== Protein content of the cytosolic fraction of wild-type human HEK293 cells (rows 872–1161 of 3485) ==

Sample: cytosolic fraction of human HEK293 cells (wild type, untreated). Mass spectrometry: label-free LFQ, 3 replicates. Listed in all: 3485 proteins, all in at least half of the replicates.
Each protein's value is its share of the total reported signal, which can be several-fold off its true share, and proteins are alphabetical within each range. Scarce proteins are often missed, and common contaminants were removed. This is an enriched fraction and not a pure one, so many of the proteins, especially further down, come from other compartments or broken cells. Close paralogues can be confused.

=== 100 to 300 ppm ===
AAMP Angio-associated migratory cell protein; annotated in: cell membrane and cytoplasm
ABCF2 ATP-binding cassette sub-family F member 2
ACIN1 Apoptotic chromatin condensation inducer in the nucleus; annotated in: nucleus and nucleoplasm
AK6 Adenylate kinase isoenzyme 6; annotated in: cytoplasm and nucleus
AKR7A2 Aflatoxin B1 aldehyde reductase member 2; annotated in: mitochondrion and Golgi
ANKFY1 Rabankyrin-5; annotated in: cytoplasm and endosome membrane
AP3M1 AP-3 complex subunit mu-1; annotated in: Golgi and cytoplasmic vesicle membrane
APEH Acylamino-acid-releasing enzyme; annotated in: cytoplasm
ARL2 ADP-ribosylation factor-like protein 2; annotated in: mitochondrion and cytoplasm
ARPC2 Actin-related protein 2/3 complex subunit 2; annotated in: cytoplasm and cytoskeleton
ARPC4 Actin-related protein 2/3 complex subunit 4; annotated in: cytoplasm and cytoskeleton
ASB6 Ankyrin repeat and SOCS box protein 6; annotated in: cytoplasm
ASS1 Argininosuccinate synthase; annotated in: cytoplasm and cytosol
ATXN2L Ataxin-2-like protein; annotated in: membrane and cytoplasm
BIRC6 Dual E2 ubiquitin-conjugating enzyme/E3 ubiquitin-protein ligase BIRC6; annotated in: Golgi and endosome
BRAT1 Integrator complex assembly factor BRAT1; annotated in: nucleus and cytoplasm
BRD2 Bromodomain-containing protein 2; annotated in: nucleus and chromosome
CARHSP1 Calcium-regulated heat-stable protein 1; annotated in: cytoplasm and p-body
CDC123 Translation initiation factor eIF2 assembly protein; annotated in: cytoplasm
CDK11B/CDK11A Cyclin-dependent kinase 11B; annotated in: cytoplasm and nucleus
CDV3 Protein CDV3 homolog; annotated in: cytoplasm
CLNS1A Methylosome subunit pICln; annotated in: cytoplasm and cytosol
COPZ1 Coatomer subunit zeta-1; annotated in: cytoplasm and Golgi
CORO7 Coronin-7; annotated in: Golgi and cytoplasmic vesicle
COTL1 Coactosin-like protein; annotated in: cytoplasm and cytoskeleton
CRK Adapter molecule crk; annotated in: cytoplasm and cell membrane
CTBP1 C-terminal-binding protein 1; annotated in: cytoplasm and nucleus
CTH Cystathionine gamma-lyase; annotated in: cytoplasm
CTNNBL1 Beta-catenin-like protein 1; annotated in: nucleus and cytoplasm
CTTN Src substrate cortactin; annotated in: cytoplasm and cytoskeleton
CUL3 Cullin-3; annotated in: nucleus and Golgi
CUL4A Cullin-4A
CUTA Protein CutA
CZIB CXXC motif containing zinc binding protein
DCAF7 DDB1- and CUL4-associated factor 7; annotated in: cytoplasm and nucleus
DDI2 Protein DDI1 homolog 2; annotated in: cytoplasm and cytosol
DDX19A/DDX19B ATP-dependent RNA helicase DDX19A; annotated in: cytoplasm and nucleus
DDX23 Probable ATP-dependent RNA helicase DDX23; annotated in: nucleus and chromosome
DDX39A ATP-dependent RNA helicase DDX39A; annotated in: nucleus and cytoplasm
DNAJB1 DnaJ homolog subfamily B member 1; annotated in: cytoplasm and nucleus
DNAJC8 DnaJ homolog subfamily C member 8; annotated in: nucleus
DNM2 Dynamin-2; annotated in: cytoplasm and cytoskeleton
DRG1 Developmentally-regulated GTP-binding protein 1; annotated in: nucleus and cytoplasm
DSP Desmoplakin; annotated in: cell junction and desmosome
ECD Protein ecdysoneless homolog; annotated in: cytoplasm and nucleus
EIF2B4 Translation initiation factor eIF2B subunit delta; annotated in: cytoplasm and cytosol
EIF2B5 Translation initiation factor eIF2B subunit epsilon; annotated in: cytoplasm and cytosol
EIF4E Eukaryotic translation initiation factor 4E; annotated in: cytoplasm and p-body
ELP3 Elongator complex protein 3; annotated in: cytoplasm and nucleus
ERO1A ERO1-like protein alpha; annotated in: endoplasmic reticulum and Golgi
EWSR1 RNA-binding protein EWS; annotated in: nucleus and cytoplasm
EZR Ezrin; annotated in: apical cell membrane and cell projection
FAM50A Protein FAM50A; annotated in: nucleus
FHL1 Four and a half LIM domains protein 1; annotated in: cytoplasm and nucleus
FLII Protein flightless-1 homolog; annotated in: nucleus and cytoplasm
FTO Alpha-ketoglutarate-dependent dioxygenase FTO; annotated in: nucleus and cytoplasm
GBF1 Golgi-specific brefeldin A-resistance guanine nucleotide exchange factor 1; annotated in: Golgi and endoplasmic reticulum
GCLC Glutamate--cysteine ligase catalytic subunit
GGCT Gamma-glutamylcyclotransferase
GLMN Glomulin
GLUL Glutamine synthetase; annotated in: cytoplasm and cytosol
GMFB Glia maturation factor beta
GRHPR Glyoxylate reductase/hydroxypyruvate reductase
GTF2F1 General transcription factor IIF subunit 1; annotated in: nucleus
GTF2F2 General transcription factor IIF subunit 2; annotated in: nucleus
GTPBP1 GTP-binding protein 1; annotated in: cytoplasm
HDAC2 Histone deacetylase 2; annotated in: nucleus and cytoplasm
HMGB2 High mobility group protein B2; annotated in: nucleus and chromosome
HNRNPC/HNRNPCL4/HNRNPCL1/… Heterogeneous nuclear ribonucleoproteins C1/C2; annotated in: nucleus
HSPA14 Heat shock 70 kDa protein 14; annotated in: cytoplasm and cytosol
HSPE1 10 kDa heat shock protein, mitochondrial; annotated in: mitochondrion
HTT Huntingtin; annotated in: cytoplasm and nucleus
IRGQ Immunity-related GTPase family Q protein; annotated in: lysosome and cytoplasmic vesicle
KHSRP Far upstream element-binding protein 2; annotated in: nucleus and cytoplasm
KIF1A Kinesin-like protein KIF1A; annotated in: cytoplasm and cytoskeleton
KLC1 Kinesin light chain 1; annotated in: cell projection and growth cone
LMNB1 Lamin-B1; annotated in: nucleus
LSM3 U6 snRNA-associated Sm-like protein LSm3; annotated in: nucleus
LTV1 Protein LTV1 homolog; annotated in: cytoplasm
LYPLA1 Acyl-protein thioesterase 1; annotated in: cytoplasm and cell membrane
LYPLA2 Acyl-protein thioesterase 2; annotated in: cytoplasm
MAP2K1 Dual specificity mitogen-activated protein kinase kinase 1; annotated in: cytoplasm and cytoskeleton
MAP4 Microtubule-associated protein 4; annotated in: cytoplasm and cytoskeleton
MDH2 Malate dehydrogenase, mitochondrial; annotated in: mitochondrion
MON2 Protein MON2 homolog; annotated in: early endosome membrane
MPST 3-mercaptopyruvate sulfurtransferase; annotated in: cytoplasm and mitochondrion
MYCBP c-Myc-binding protein; annotated in: cytoplasm and nucleus
MYDGF Myeloid-derived growth factor; annotated in: secreted and endoplasmic reticulum
NAPA Alpha-soluble NSF attachment protein; annotated in: cell membrane
NDRG3 Protein NDRG3
NHLRC2 NHL repeat-containing protein 2; annotated in: cytoplasm and cytosol
NLN Neurolysin, mitochondrial; annotated in: mitochondrion and cytoplasm
NOB1 RNA-binding protein NOB1; annotated in: nucleus
NUCKS1 Nuclear ubiquitous casein and cyclin-dependent kinase substrate 1; annotated in: nucleus and chromosome
NUP205 Nuclear pore complex protein Nup205; annotated in: nucleus and nuclear pore complex
NUP93 Nuclear pore complex protein Nup93; annotated in: nucleus and nuclear pore complex
OGT UDP-N-acetylglucosamine--peptide N-acetylglucosaminyltransferase 110 kDa subunit; annotated in: nucleus and cytoplasm
PANK4 4'-phosphopantetheine phosphatase; annotated in: cytoplasm
PAPSS1 Bifunctional 3'-phosphoadenosine 5'-phosphosulfate synthase 1
PDAP1 28 kDa heat- and acid-stable phosphoprotein
PDXDC1 Pyridoxal-dependent decarboxylase domain-containing protein 1
PDXK Pyridoxal kinase; annotated in: cytoplasm and cytosol
PFDN4 Prefoldin subunit 4; annotated in: nucleus and cytoplasm
PFKM ATP-dependent 6-phosphofructokinase, muscle type; annotated in: cytoplasm
PITHD1 PITH domain-containing protein 1; annotated in: cytoplasm
PITPNA Phosphatidylinositol transfer protein alpha isoform; annotated in: cytoplasm and nucleus
PLAA Phospholipase A-2-activating protein; annotated in: nucleus and cytoplasm
POLA1 DNA polymerase alpha catalytic subunit; annotated in: nucleus and cytoplasm
POLR2A DNA-directed RNA polymerase II subunit RPB1; annotated in: nucleus and cytoplasm
PPM1F Protein phosphatase 1F
PPME1 Protein phosphatase methylesterase 1
PPP1R7 Protein phosphatase 1 regulatory subunit 7; annotated in: nucleus
PPP1R8 Nuclear inhibitor of protein phosphatase 1; annotated in: nucleus and cytoplasm
PPP6C Serine/threonine-protein phosphatase 6 catalytic subunit; annotated in: mitochondrion and cytoplasm
PPP6R3 Serine/threonine-protein phosphatase 6 regulatory subunit 3; annotated in: cytoplasm and nucleus
PRDX5 Peroxiredoxin-5, mitochondrial; annotated in: mitochondrion and cytoplasm
PRKACA cAMP-dependent protein kinase catalytic subunit alpha; annotated in: cytoplasm and cell membrane
PRKAR1A cAMP-dependent protein kinase type I-alpha regulatory subunit; annotated in: cell membrane
PRKAR2A cAMP-dependent protein kinase type II-alpha regulatory subunit; annotated in: cytoplasm and cell membrane
PRKCA Protein kinase C alpha type; annotated in: cytoplasm and cell membrane
PRRC2C Protein PRRC2C; annotated in: cytoplasm and stress granule
PSMF1 Proteasome inhibitor PI31 subunit; annotated in: cytoplasm and endoplasmic reticulum
PSMG1 Proteasome assembly chaperone 1; annotated in: cytoplasm and endoplasmic reticulum
PTRHD1 Putative peptidyl-tRNA hydrolase PTRHD1
PWP1 Periodic tryptophan protein 1 homolog; annotated in: nucleus and nucleolus
QNG1 Queuosine 5'-phosphate N-glycosylase/hydrolase
RABEP1 Rab GTPase-binding effector protein 1; annotated in: cytoplasm and early endosome
RABGGTA Geranylgeranyl transferase type-2 subunit alpha
RAD23A UV excision repair protein RAD23 homolog A; annotated in: nucleus
RBBP9 Serine hydrolase RBBP9
RBM12 RNA-binding protein 12; annotated in: nucleus
RBM8A RNA-binding protein 8A; annotated in: nucleus and cytoplasm
RCN1 Reticulocalbin-1; annotated in: endoplasmic reticulum
RNASEH2A Ribonuclease H2 subunit A; annotated in: nucleus
RPAP3 RNA polymerase II-associated protein 3
RPL29 Large ribosomal subunit protein eL29; annotated in: cytoplasm
SAR1B Small COPII coat GTPase SAR1B; annotated in: endoplasmic reticulum and Golgi
SBDS Ribosome maturation protein SBDS; annotated in: cytoplasm and nucleus
SCIN Scinderin; annotated in: cytoplasm and cytoskeleton
SCRN1 Secernin-1; annotated in: cytoplasm
SERPINH1 Serpin H1; annotated in: endoplasmic reticulum
SH3GL1 Endophilin-A2; annotated in: cytoplasm and early endosome membrane
SKIC8 Superkiller complex protein 8; annotated in: nucleus and cytoplasm
SLK STE20-like serine/threonine-protein kinase; annotated in: cytoplasm
SMC1A Structural maintenance of chromosomes protein 1A; annotated in: nucleus and chromosome
SMC4 Structural maintenance of chromosomes protein 4; annotated in: nucleus and cytoplasm
SNRPA U1 small nuclear ribonucleoprotein A; annotated in: nucleus
SNRPF Small nuclear ribonucleoprotein F; annotated in: cytoplasm and cytosol
SNX2 Sorting nexin-2; annotated in: early endosome membrane and cell projection
SNX6 Sorting nexin-6; annotated in: early endosome and early endosome membrane
SRP14 Signal recognition particle 14 kDa protein; annotated in: cytoplasm
SRPK1 SRSF protein kinase 1; annotated in: cytoplasm and nucleus
SRSF11 Serine/arginine-rich splicing factor 11; annotated in: nucleus
SRSF6 Serine/arginine-rich splicing factor 6; annotated in: nucleus
STAU1 Double-stranded RNA-binding protein Staufen homolog 1; annotated in: cytoplasm and rough endoplasmic reticulum
TBC1D13 TBC1 domain family member 13; annotated in: membrane and cytoplasm
TBC1D15 TBC1 domain family member 15; annotated in: cytoplasm
TFG Protein TFG; annotated in: endoplasmic reticulum
TMOD3 Tropomodulin-3; annotated in: cytoplasm and cytoskeleton
TNPO2 Transportin-2; annotated in: cytoplasm and nucleus
TPD52 Tumor protein D52
TPD52L2 Tumor protein D54
TRMT112 Multifunctional methyltransferase subunit TRM112-like protein; annotated in: nucleus and nucleoplasm
TSNAX Translin-associated protein X; annotated in: cytoplasm and perinuclear region
TWF1 Twinfilin-1; annotated in: cytoplasm and cytoskeleton
TXNDC12 Thioredoxin domain-containing protein 12; annotated in: endoplasmic reticulum
TYMS Thymidylate synthase; annotated in: nucleus and cytoplasm
U2SURP U2 snRNP-associated SURP motif-containing protein; annotated in: nucleus
UBA3 NEDD8-activating enzyme E1 catalytic subunit
UBE2E2/UBE2E3 Ubiquitin-conjugating enzyme E2 E2
UBQLN1 Ubiquilin-1; annotated in: cytoplasm and nucleus
UBQLN2 Ubiquilin-2; annotated in: cytoplasm and nucleus
UBR5 E3 ubiquitin-protein ligase UBR5; annotated in: nucleus and cytoplasm
UBTF Nucleolar transcription factor 1; annotated in: nucleus and nucleolus
UBXN1 UBX domain-containing protein 1; annotated in: cytoplasm
UFC1 Ubiquitin-fold modifier-conjugating enzyme 1
UGDH UDP-glucose 6-dehydrogenase
USP24 Ubiquitin carboxyl-terminal hydrolase 24
VAT1 Synaptic vesicle membrane protein VAT-1 homolog; annotated in: cytoplasm and mitochondrion
VPS26A Vacuolar protein sorting-associated protein 26A; annotated in: cytoplasm and endosome membrane
VPS4B Vacuolar protein sorting-associated protein 4B; annotated in: late endosome membrane
WDR26 WD repeat-containing protein 26; annotated in: cytoplasm and nucleus
WDR44 WD repeat-containing protein 44; annotated in: cytoplasm and cytosol
XRN2 5'-3' exoribonuclease 2; annotated in: nucleus and nucleolus
YTHDF2 YTH domain-containing family protein 2; annotated in: cytoplasm and cytosol

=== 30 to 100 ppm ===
AKAP8L A-kinase anchor protein 8-like; annotated in: nucleus and pml body
ALYREF THO complex subunit 4; annotated in: nucleus and cytoplasm
ANKRD28 Serine/threonine-protein phosphatase 6 regulatory ankyrin repeat subunit A; annotated in: nucleus and nucleoplasm
ANXA4 Annexin A4; annotated in: zymogen granule membrane
ARHGAP1 Rho GTPase-activating protein 1; annotated in: cytoplasm
ARIH1 E3 ubiquitin-protein ligase ARIH1; annotated in: cytoplasm and nucleus
ARL1 ADP-ribosylation factor-like protein 1; annotated in: Golgi and membrane
ATP6V1E1 V-type proton ATPase subunit E 1; annotated in: apical cell membrane and cytoplasmic vesicle
ATP6V1H V-type proton ATPase subunit H; annotated in: cytoplasmic vesicle and clathrin-coated vesicle membrane
BZW2 eIF5-mimic protein 1; annotated in: cytoplasm
CCDC6 Coiled-coil domain-containing protein 6; annotated in: cytoplasm and cytoskeleton
CDC73 Parafibromin; annotated in: nucleus
CDK2 Cyclin-dependent kinase 2; annotated in: cytoplasm and cytoskeleton
COPS7B COP9 signalosome complex subunit 7b; annotated in: cytoplasm and nucleus
CORO1B Coronin-1B; annotated in: cytoplasm and cytoskeleton
CPSF6 Cleavage and polyadenylation specificity factor subunit 6; annotated in: nucleus and nucleoplasm
CTBP2 C-terminal-binding protein 2; annotated in: nucleus and synapse
CYRIB CYFIP-related Rac1 interactor B; annotated in: membrane and mitochondrion
DBNL Drebrin-like protein; annotated in: cytoplasm and cytoskeleton
DDX20 Probable ATP-dependent RNA helicase DDX20; annotated in: cytoplasm and nucleus
DHPS Deoxyhypusine synthase
DOHH Deoxyhypusine hydroxylase
EIF4A2 Eukaryotic initiation factor 4A-II
ELP2 Elongator complex protein 2; annotated in: cytoplasm and nucleus
ENY2 Transcription and mRNA export factor ENY2; annotated in: nucleus and nucleoplasm
EPS15 Epidermal growth factor receptor substrate 15; annotated in: cytoplasm and cell membrane
ERP44 Endoplasmic reticulum resident protein 44; annotated in: endoplasmic reticulum
FH Fumarate hydratase, mitochondrial; annotated in: mitochondrion and cytoplasm
GCLM Glutamate--cysteine ligase regulatory subunit
GINS4 DNA replication complex GINS protein SLD5; annotated in: nucleus and chromosome
GORASP2 Golgi reassembly-stacking protein 2; annotated in: Golgi and endoplasmic reticulum
HBS1L HBS1-like protein; annotated in: cytoplasm
HMBS Porphobilinogen deaminase; annotated in: cytoplasm and cytosol
HNRNPA3 Heterogeneous nuclear ribonucleoprotein A3; annotated in: nucleus
HNRNPAB Heterogeneous nuclear ribonucleoprotein A/B; annotated in: nucleus and cytoplasm
HSPA9 Stress-70 protein, mitochondrial; annotated in: mitochondrion and nucleus
JMJD6 Bifunctional arginine demethylase and lysyl-hydroxylase JMJD6; annotated in: nucleus and nucleoplasm
KNTC1 Kinetochore-associated protein 1; annotated in: cytoplasm and nucleus
LIMA1 LIM domain and actin-binding protein 1; annotated in: cytoplasm and cell junction
LRRC41 Leucine-rich repeat-containing protein 41
LSM14A Protein LSM14 homolog A; annotated in: cytoplasm and p-body
LSM8 U6 snRNA-associated Sm-like protein LSm8; annotated in: nucleus
LUC7L3 Luc7-like protein 3; annotated in: nucleus
MDN1 Midasin; annotated in: nucleus and nucleolus
NCDN Neurochondrin; annotated in: cytoplasm and cytosol
NIF3L1 NIF3-like protein 1; annotated in: cytoplasm and nucleus
NTMT1 N-terminal Xaa-Pro-Lys N-methyltransferase 1; annotated in: nucleus
NUP43 Nucleoporin Nup43; annotated in: chromosome and centromere
OAT Ornithine aminotransferase, mitochondrial; annotated in: mitochondrion
PAF1 RNA polymerase II-associated factor 1 homolog; annotated in: nucleus
PCID2 PCI domain-containing protein 2; annotated in: cytoplasm and nucleus
PDCL3 Phosducin-like protein 3; annotated in: cytoplasm and perinuclear region
PDE12 2',5'-phosphodiesterase 12; annotated in: mitochondrion
PDLIM5 PDZ and LIM domain protein 5; annotated in: postsynaptic density and presynapse
PEF1 Peflin; annotated in: cytoplasm and endoplasmic reticulum
PEG10 Retrotransposon-derived protein PEG10; annotated in: extracellular vesicle membrane and cytoplasm
PFN2 Profilin-2; annotated in: cytoplasm and cytoskeleton
PGP Glycerol-3-phosphate phosphatase
PLS1 Plastin-1; annotated in: cytoplasm and cell projection
PNPO Pyridoxine-5'-phosphate oxidase
POLR1C DNA-directed RNA polymerases I and III subunit RPAC1; annotated in: nucleus and nucleolus
POLR2G DNA-directed RNA polymerase II subunit RPB7; annotated in: nucleus
POP1 Ribonucleases P/MRP protein subunit POP1; annotated in: nucleus and nucleolus
PPIH Peptidyl-prolyl cis-trans isomerase H; annotated in: nucleus and cytoplasm
PPIL1 Peptidyl-prolyl cis-trans isomerase-like 1; annotated in: nucleus
PPP4C Serine/threonine-protein phosphatase 4 catalytic subunit; annotated in: cytoplasm and nucleus
PRKAA1 5'-AMP-activated protein kinase catalytic subunit alpha-1; annotated in: cytoplasm and nucleus
PRPF31 U4/U6 small nuclear ribonucleoprotein Prp31; annotated in: nucleus and cajal body
RAB7A Ras-related protein Rab-7a; annotated in: cytoplasmic vesicle and phagosome membrane
RABGGTB Geranylgeranyl transferase type-2 subunit beta
RABL6 Rab-like protein 6; annotated in: cytoplasm and nucleus
RAP1GDS1 Rap1 GTPase-GDP dissociation stimulator 1; annotated in: cytoplasm and cytosol
RBM10 RNA-binding protein 10; annotated in: nucleus
RBM3 RNA-binding protein 3; annotated in: nucleus and cytoplasm
RFC2 Replication factor C subunit 2; annotated in: nucleus
RHEB GTP-binding protein Rheb; annotated in: endomembrane system and lysosome
RPL37A Large ribosomal subunit protein eL43; annotated in: cytoplasm
RPL39P5/RPL39 Putative ribosomal protein eL39-like 5
RTF1 RNA polymerase-associated protein RTF1 homolog; annotated in: nucleus and nucleoplasm
SEC13 Protein SEC13 homolog; annotated in: cytoplasmic vesicle and copii-coated vesicle membrane
SF3B5 Splicing factor 3B subunit 5; annotated in: nucleus
SH3GLB2 Endophilin-B2; annotated in: cytoplasm
SHMT1 Serine hydroxymethyltransferase, cytosolic; annotated in: cytoplasm
SKIC3 Superkiller complex protein 3; annotated in: cytoplasm and nucleus
SNRNP40 U5 small nuclear ribonucleoprotein 40 kDa protein; annotated in: nucleus
SORD Sorbitol dehydrogenase; annotated in: mitochondrion and cell projection
SPART Spartin; annotated in: cytoplasm and midbody
SRRM1 Serine/arginine repetitive matrix protein 1; annotated in: nucleus
SRSF9 Serine/arginine-rich splicing factor 9; annotated in: nucleus
TBC1D4 TBC1 domain family member 4; annotated in: cytoplasm
TCAF1 TRPM8 channel-associated factor 1; annotated in: cell membrane
THUMPD3 tRNA (guanine(6)-N(2))-methyltransferase THUMP3; annotated in: cytoplasm
TRIM25 E3 ubiquitin/ISG15 ligase TRIM25; annotated in: cytoplasm and stress granule
TTC4 Tetratricopeptide repeat protein 4; annotated in: nucleus and nucleoplasm
TUBG1/TUBG2 Tubulin gamma-1 chain; annotated in: cytoplasm and cytoskeleton
UBE2C Ubiquitin-conjugating enzyme E2 C
UBE2T Ubiquitin-conjugating enzyme E2 T; annotated in: nucleus
UBE3A Ubiquitin-protein ligase E3A; annotated in: cytoplasm and nucleus
UBLCP1 Ubiquitin-like domain-containing CTD phosphatase 1; annotated in: nucleus
UGP2 UTP--glucose-1-phosphate uridylyltransferase; annotated in: cytoplasm
USP10 Ubiquitin carboxyl-terminal hydrolase 10; annotated in: cytoplasm and nucleus
WDR12 Ribosome biogenesis protein WDR12; annotated in: nucleus and nucleolus
YBX3 Y-box-binding protein 3; annotated in: cytoplasm and nucleus
YTHDC2 3'-5' RNA helicase YTHDC2; annotated in: cytoplasm and perinuclear region
ZRANB2 Zinc finger Ran-binding domain-containing protein 2; annotated in: nucleus